Superoxide dismutase (SOD1), Candida albicans

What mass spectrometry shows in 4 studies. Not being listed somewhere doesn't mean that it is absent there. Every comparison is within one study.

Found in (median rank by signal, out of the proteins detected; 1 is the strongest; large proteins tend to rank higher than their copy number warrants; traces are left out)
cultured cells — #700 of 3600 (3 studies, 250 to 1200)
bone marrow-derived macrophages (Mus musculus with Candida albicans) — #1500 of 9300 (1 study)

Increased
Candida albicans SC5314 cells; YNB-NAG vs YNB minimal medium: 2.4-fold (n=4)
Candida albicans cells; 60 min copper stress vs before copper, wild type: 2.2-fold (n=2)

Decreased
Candida albicans SC5314 cells; Spider medium vs YNB minimal medium: 5.9-fold (n=4)
Candida albicans cells; gid5 deletion vs wild type: 1.5-fold (n=3)